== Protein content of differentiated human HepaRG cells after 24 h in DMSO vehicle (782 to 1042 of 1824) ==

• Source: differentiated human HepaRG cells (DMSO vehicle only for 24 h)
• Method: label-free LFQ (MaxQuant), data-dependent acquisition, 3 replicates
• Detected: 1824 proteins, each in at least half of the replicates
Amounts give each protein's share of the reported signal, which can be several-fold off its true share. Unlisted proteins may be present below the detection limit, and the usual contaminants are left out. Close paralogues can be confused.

rank,symbol,protein,amount (%)
782,PSMB2,Proteasome subunit beta type-2,0.021
783,PGM2,Phosphopentomutase,0.021
784,NUTF2,Nuclear transport factor 2,0.021
785,ALDOC,Fructose-bisphosphate aldolase C,0.021
786,RPL37A,Large ribosomal subunit protein eL43,0.021
787,CAPNS1,Calpain small subunit 1,0.021
788,LAMP1,Lysosome-associated membrane glycoprotein 1,0.021
789,PIN1,Peptidyl-prolyl cis-trans isomerase NIMA-interacting 1,0.021
790,SEPTIN11,Septin-11,0.02
791,SNRPG/SNRPGP15,Small nuclear ribonucleoprotein G,0.02
792,VAPA,Vesicle-associated membrane protein-associated protein A,0.02
793,RAB5C,Ras-related protein Rab-5C,0.02
794,EIF3D,Eukaryotic translation initiation factor 3 subunit D,0.02
795,NDUFS1,"NADH-ubiquinone oxidoreductase 75 kDa subunit, mitochondrial",0.02
796,CUTA,Protein CutA,0.02
797,SNRPE,Small nuclear ribonucleoprotein E,0.02
798,DNAJA1,DnaJ homolog subfamily A member 1,0.02
799,HMGCS1,"Hydroxymethylglutaryl-CoA synthase, cytoplasmic",0.02
800,CLIC4,Chloride intracellular channel protein 4,0.02
801,SLC25A11,Mitochondrial 2-oxoglutarate/malate carrier protein,0.02
802,NDUFS8,"NADH dehydrogenase [ubiquinone] iron-sulfur protein 8, mitochondrial",0.02
803,S100A13,Protein S100-A13,0.02
804,EIF2S1,Eukaryotic translation initiation factor 2 subunit 1,0.02
805,DDX1,ATP-dependent RNA helicase DDX1,0.02
806,PECR,Peroxisomal trans-2-enoyl-CoA reductase,0.02
807,ACAD11,Acyl-CoA dehydrogenase family member 11,0.02
808,UPB1,Beta-ureidopropionase,0.02
809,FKBP2,Peptidyl-prolyl cis-trans isomerase FKBP2,0.02
810,IMPDH2,Inosine-5'-monophosphate dehydrogenase 2,0.02
811,TAPBP,Tapasin,0.02
812,PSMC1,26S proteasome regulatory subunit 4,0.02
813,KPNB1,Importin subunit beta-1,0.02
814,TMED9,Transmembrane emp24 domain-containing protein 9,0.02
815,SPCS2,Signal peptidase complex subunit 2,0.02
816,SNRPD2,Small nuclear ribonucleoprotein Sm D2,0.02
817,H2AC20/H2AC18,Histone H2A type 2-C,0.019
818,EPDR1,Mammalian ependymin-related protein 1,0.019
819,TRAP1,"Heat shock protein 75 kDa, mitochondrial",0.019
820,NDUFS6,"NADH dehydrogenase [ubiquinone] iron-sulfur protein 6, mitochondrial",0.019
821,MRPL46,Large ribosomal subunit protein mL46,0.019
822,CORO1B,Coronin-1B,0.019
823,CPPED1,Serine/threonine-protein phosphatase CPPED1,0.019
824,SPTBN1,"Spectrin beta chain, non-erythrocytic 1",0.019
825,NDUFA8,NADH dehydrogenase [ubiquinone] 1 alpha subcomplex subunit 8,0.019
826,COPZ1,Coatomer subunit zeta-1,0.019
827,LGALS1,Galectin-1,0.019
828,USP14,Ubiquitin carboxyl-terminal hydrolase 14,0.019
829,EIF1AX/EIF1AY,"Eukaryotic translation initiation factor 1A, X-chromosomal",0.019
830,AIMP1,Aminoacyl tRNA synthase complex-interacting multifunctional protein 1,0.019
831,GDI1,Rab GDP dissociation inhibitor alpha,0.019
832,PGM3,Phosphoacetylglucosamine mutase,0.019
833,GGT5,Glutathione hydrolase 5 proenzyme,0.019
834,IQGAP1,Ras GTPase-activating-like protein IQGAP1,0.019
835,CAV1,Caveolin-1,0.019
836,EBP,"3-beta-hydroxysteroid-Delta(8),Delta(7)-isomerase",0.019
837,PSMD11,26S proteasome non-ATPase regulatory subunit 11,0.019
838,DYNC1H1,Cytoplasmic dynein 1 heavy chain 1,0.019
839,PSMC2,26S proteasome regulatory subunit 7,0.019
840,LETM1,Mitochondrial proton/calcium exchanger protein,0.019
841,ACTR2,Actin-related protein 2,0.019
842,ERH,Enhancer of rudimentary homolog,0.019
843,UQCRQ,Cytochrome b-c1 complex subunit 8,0.019
844,UBQLN1,Ubiquilin-1,0.019
845,TPM1,Tropomyosin alpha-1 chain,0.019
846,CMC1,COX assembly mitochondrial protein homolog,0.019
847,HUWE1,E3 ubiquitin-protein ligase HUWE1,0.019
848,ARF4,ADP-ribosylation factor 4,0.019
849,GRPEL1,"GrpE protein homolog 1, mitochondrial",0.019
850,CARHSP1,Calcium-regulated heat-stable protein 1,0.019
851,CACYBP,Calcyclin-binding protein,0.019
852,BSG,Basigin,0.019
853,TXNL1,Thioredoxin-like protein 1,0.019
854,LHPP,Phospholysine phosphohistidine inorganic pyrophosphate phosphatase,0.018
855,CPNE3,Copine-3,0.018
856,DECR2,"Peroxisomal 2,4-dienoyl-CoA reductase [(3E)-enoyl-CoA-producing]",0.018
857,MANF,Mesencephalic astrocyte-derived neurotrophic factor,0.018
858,NDRG1,Protein NDRG1,0.018
859,FAHD2A/FAHD2B,"Oxaloacetate tautomerase FAHD2A, mitochondrial",0.018
860,PARP1,Poly [ADP-ribose] polymerase 1,0.018
861,HDDC3,"Guanosine-3',5'-bis(diphosphate) 3'-pyrophosphohydrolase MESH1",0.018
862,SRSF7,Serine/arginine-rich splicing factor 7,0.018
863,PAPSS2,Bifunctional 3'-phosphoadenosine 5'-phosphosulfate synthase 2,0.018
864,TXNRD2,"Thioredoxin reductase 2, mitochondrial",0.018
865,UGT1A1,UDP-glucuronosyltransferase 1A1,0.018
866,SDF4,45 kDa calcium-binding protein,0.018
867,TMEM109,Voltage-gated monoatomic cation channel TMEM109,0.018
868,S100A8,Protein S100-A8,0.018
869,RAB1B/RAB1C,Ras-related protein Rab-1B,0.018
870,TYMP,Thymidine phosphorylase,0.018
871,OPA1,"Dynamin-like GTPase OPA1, mitochondrial",0.018
872,SERPINH1,Serpin H1,0.018
873,IL18,Interleukin-18,0.018
874,NDUFA10,"NADH dehydrogenase [ubiquinone] 1 alpha subcomplex subunit 10, mitochondrial",0.018
875,GARNL3,GTPase-activating Rap/Ran-GAP domain-like protein 3,0.018
876,PFKL,"ATP-dependent 6-phosphofructokinase, liver type",0.018
877,U2AF1/U2AF1L4,Splicing factor U2AF 35 kDa subunit,0.018
878,RAB2A/RAB2B,Ras-related protein Rab-2A,0.018
879,CPOX,"Oxygen-dependent coproporphyrinogen-III oxidase, mitochondrial",0.018
880,DUSP3,Dual specificity protein phosphatase 3,0.018
881,NDUFB4,NADH dehydrogenase [ubiquinone] 1 beta subcomplex subunit 4,0.018
882,HDLBP,Vigilin,0.017
883,RAB7A,Ras-related protein Rab-7a,0.017
884,CYP2C9/CYP2C19,Cytochrome P450 2C9,0.017
885,FTH1,Ferritin heavy chain,0.017
886,OTC,"Ornithine transcarbamylase, mitochondrial",0.017
887,SSR4,Translocon-associated protein subunit delta,0.017
888,LYPLA2,Acyl-protein thioesterase 2,0.017
889,CYB5R1,NADH-cytochrome b5 reductase 1,0.017
890,PDIA5,Protein disulfide-isomerase A5,0.017
891,FBXO2,F-box only protein 2,0.017
892,IDH3G,"Isocitrate dehydrogenase [NAD] subunit gamma, mitochondrial",0.017
893,MAP2,Microtubule-associated protein 2,0.017
894,PSMD14,26S proteasome non-ATPase regulatory subunit 14,0.017
895,DARS1,"Aspartate--tRNA ligase, cytoplasmic",0.017
896,PPL,Periplakin,0.017
897,PTBP1,Polypyrimidine tract-binding protein 1,0.017
898,AP1B1,AP-1 complex subunit beta-1,0.017
899,MAPRE1,Microtubule-associated protein RP/EB family member 1,0.017
900,SPTAN1,"Spectrin alpha chain, non-erythrocytic 1",0.017
901,CTNNB1,Catenin beta-1,0.017
902,OLA1,Obg-like ATPase 1,0.017
903,CLU,Clusterin,0.017
904,CPQ,Carboxypeptidase Q,0.017
905,NDUFV1,"NADH dehydrogenase [ubiquinone] flavoprotein 1, mitochondrial",0.017
906,HNMT,Histamine N-methyltransferase,0.017
907,NIT1,Deaminated glutathione amidase,0.017
908,KTN1,Kinectin,0.017
909,RPE,Ribulose-phosphate 3-epimerase,0.017
910,ESYT1,Extended synaptotagmin-1,0.017
911,IDH3B,"Isocitrate dehydrogenase [NAD] subunit beta, mitochondrial",0.017
912,UGGT1,UDP-glucose:glycoprotein glucosyltransferase 1,0.017
913,EIF5,Eukaryotic translation initiation factor 5,0.017
914,NUDT21,Cleavage and polyadenylation specificity factor subunit 5,0.017
915,DPP4,Dipeptidyl peptidase 4,0.017
916,ECHDC1,Ethylmalonyl-CoA decarboxylase,0.017
917,ERO1A,ERO1-like protein alpha,0.016
918,OCIAD2,OCIA domain-containing protein 2,0.016
919,HNRNPF,Heterogeneous nuclear ribonucleoprotein F,0.016
920,PCYT2,Ethanolamine-phosphate cytidylyltransferase,0.016
921,ATP6V1B2,"V-type proton ATPase subunit B, brain isoform",0.016
922,KARS1,Lysine--tRNA ligase,0.016
923,IQGAP2,Ras GTPase-activating-like protein IQGAP2,0.016
924,PSMC4,26S proteasome regulatory subunit 6B,0.016
925,SNX3,Sorting nexin-3,0.016
926,ABRACL,Costars family protein ABRACL,0.016
927,GALM,Galactose mutarotase,0.016
928,VPS35,Vacuolar protein sorting-associated protein 35,0.016
929,CAPN2,Calpain-2 catalytic subunit,0.016
930,UQCRFS1/UQCRFS1P1,"Cytochrome b-c1 complex subunit Rieske, mitochondrial",0.016
931,PLS3,Plastin-3,0.016
932,AUH,"Methylglutaconyl-CoA hydratase, mitochondrial",0.016
933,ARPC4,Actin-related protein 2/3 complex subunit 4,0.016
934,TIMM10,Mitochondrial import inner membrane translocase subunit Tim10,0.016
935,SEC14L2,SEC14-like protein 2,0.016
936,WARS1,"Tryptophan--tRNA ligase, cytoplasmic",0.016
937,DYNLRB1,Dynein light chain roadblock-type 1,0.016
938,GSTM1,Glutathione S-transferase Mu 1,0.016
939,GLRX5,"Glutaredoxin-related protein 5, mitochondrial",0.016
940,NDUFS2,"NADH dehydrogenase [ubiquinone] iron-sulfur protein 2, mitochondrial",0.016
941,EPRS1,Bifunctional glutamate/proline--tRNA ligase,0.016
942,GSPT1,Eukaryotic peptide chain release factor GTP-binding subunit ERF3A,0.016
943,ACTR3,Actin-related protein 3,0.016
944,CDA,Cytidine deaminase,0.016
945,ISOC1,Isochorismatase domain-containing protein 1,0.016
946,COPE,Coatomer subunit epsilon,0.016
947,PGRMC2,Membrane-associated progesterone receptor component 2,0.016
948,PLPBP,Pyridoxal phosphate homeostasis protein,0.016
949,DDX5,Probable ATP-dependent RNA helicase DDX5,0.016
950,TMED4,Transmembrane emp24 domain-containing protein 4,0.016
951,PABPC4,Polyadenylate-binding protein 4,0.016
952,SNRPN/SNRPB,Small nuclear ribonucleoprotein-associated protein N,0.015
953,MFGE8,Lactadherin,0.015
954,NACA,"Nascent polypeptide-associated complex subunit alpha, muscle-specific form",0.015
955,GET3,ATPase GET3,0.015
956,MVK,Mevalonate kinase,0.015
957,DDRGK1,DDRGK domain-containing protein 1,0.015
958,CTH,Cystathionine gamma-lyase,0.015
959,AHCYL1/AHCYL2,S-adenosylhomocysteine hydrolase-like protein 1,0.015
960,NDUFA13,NADH dehydrogenase [ubiquinone] 1 alpha subcomplex subunit 13,0.015
961,NQO2,Ribosyldihydronicotinamide dehydrogenase [quinone],0.015
962,DHCR24,Delta(24)-sterol reductase,0.015
963,DGLUCY,"D-glutamate cyclase, mitochondrial",0.015
964,BAG3,BAG family molecular chaperone regulator 3,0.015
965,ACSF2,"Medium-chain acyl-CoA ligase ACSF2, mitochondrial",0.015
966,PACSIN2,Protein kinase C and casein kinase substrate in neurons protein 2,0.015
967,RAB14,Ras-related protein Rab-14,0.015
968,PITPNB,Phosphatidylinositol transfer protein beta isoform,0.015
969,UBA6,Ubiquitin-like modifier-activating enzyme 6,0.015
970,GLRX3,Glutaredoxin-3,0.015
971,PCYOX1,Prenylcysteine oxidase 1,0.015
972,FUCA1,Tissue alpha-L-fucosidase,0.015
973,ARF1,ADP-ribosylation factor 1,0.015
974,PRXL2A,Peroxiredoxin-like 2A,0.015
975,ARSA,Arylsulfatase A,0.015
976,FIS1,Mitochondrial fission 1 protein,0.015
977,HNRNPL,Heterogeneous nuclear ribonucleoprotein L,0.015
978,CTNND1,Catenin delta-1,0.015
979,SF1,Splicing factor 1,0.015
980,BANF1,Barrier-to-autointegration factor,0.015
981,AHSA1,Activator of 90 kDa heat shock protein ATPase homolog 1,0.015
982,PSMB4,Proteasome subunit beta type-4,0.015
983,HACL1,2-hydroxyacyl-CoA lyase 1,0.015
984,NDUFS3,"NADH dehydrogenase [ubiquinone] iron-sulfur protein 3, mitochondrial",0.015
985,DDX3X/DDX3Y,ATP-dependent RNA helicase DDX3X,0.015
986,EPS8L2,Epidermal growth factor receptor kinase substrate 8-like protein 2,0.015
987,PRKAR1A,cAMP-dependent protein kinase type I-alpha regulatory subunit,0.015
988,SEPTIN8,Septin-8,0.015
989,ASPH,Aspartyl/asparaginyl beta-hydroxylase,0.015
990,SNX6,Sorting nexin-6,0.015
991,AARS1,"Alanine--tRNA ligase, cytoplasmic",0.015
992,QPRT,Nicotinate-nucleotide pyrophosphorylase [carboxylating],0.015
993,C3,Complement C3,0.015
994,ME2,"NAD-dependent malic enzyme, mitochondrial",0.015
995,PDCD5,Programmed cell death protein 5,0.015
996,MLYCD,"Malonyl-CoA decarboxylase, mitochondrial",0.015
997,NDRG2,Protein NDRG2,0.015
998,RUVBL2,RuvB-like 2,0.015
999,DHRS7,Dehydrogenase/reductase SDR family member 7,0.015
1000,ANXA8L1/ANXA8,Annexin A8-like protein 1,0.015
1001,COMT,Catechol O-methyltransferase,0.015
1002,CFL2,Cofilin-2,0.015
1003,CNPY2,Protein canopy homolog 2,0.015
1004,GNMT,Glycine N-methyltransferase,0.015
1005,TSFM,"Elongation factor Ts, mitochondrial",0.014
1006,HSD17B8,(3R)-3-hydroxyacyl-CoA dehydrogenase,0.014
1007,PON1,Serum paraoxonase/arylesterase 1,0.014
1008,EIF3F,Eukaryotic translation initiation factor 3 subunit F,0.014
1009,PLIN2,Perilipin-2,0.014
1010,REXO2,"Oligoribonuclease, mitochondrial",0.014
1011,GLDC,"Glycine dehydrogenase (decarboxylating), mitochondrial",0.014
1012,RAC1/RAC3/RAC2,Ras-related C3 botulinum toxin substrate 1,0.014
1013,NPEPPS,Puromycin-sensitive aminopeptidase,0.014
1014,SYNCRIP,Heterogeneous nuclear ribonucleoprotein Q,0.014
1015,CZIB,CXXC motif containing zinc binding protein,0.014
1016,RUVBL1,RuvB-like 1,0.014
1017,GART,Trifunctional purine biosynthetic protein adenosine-3,0.014
1018,PSMD1,26S proteasome non-ATPase regulatory subunit 1,0.014
1019,HSPB8,Heat shock protein beta-8,0.014
1020,PALLD,Palladin,0.014
1021,ARF5,ADP-ribosylation factor 5,0.014
1022,MTCH1,Mitochondrial carrier homolog 1,0.014
1023,NDUFB9,NADH dehydrogenase [ubiquinone] 1 beta subcomplex subunit 9,0.014
1024,KHDRBS1,"KH domain-containing, RNA-binding, signal transduction-associated protein 1",0.014
1025,CRIP2,Cysteine-rich protein 2,0.014
1026,USO1,General vesicular transport factor p115,0.014
1027,ADHFE1,"Hydroxyacid-oxoacid transhydrogenase, mitochondrial",0.014
1028,AGL,Glycogen debranching enzyme,0.014
1029,PTMA,Prothymosin alpha,0.014
1030,NAPA,Alpha-soluble NSF attachment protein,0.014
1031,PHGDH,D-3-phosphoglycerate dehydrogenase,0.014
1032,ITGA3,Integrin alpha-3,0.014
1033,MTDH,Protein LYRIC,0.014
1034,STRAP,Serine-threonine kinase receptor-associated protein,0.014
1035,PITRM1,"Presequence protease, mitochondrial",0.014
1036,PRKACA/PRKACB,cAMP-dependent protein kinase catalytic subunit alpha,0.014
1037,SLC3A2,Amino acid transporter heavy chain SLC3A2,0.014
1038,SNU13,NHP2-like protein 1,0.014
1039,NSF,Vesicle-fusing ATPase,0.014
1040,TIMM50,Mitochondrial import inner membrane translocase subunit TIM50,0.014
1041,NAXE,NAD(P)H-hydrate epimerase,0.014
1042,SNRPD3,Small nuclear ribonucleoprotein Sm D3,0.014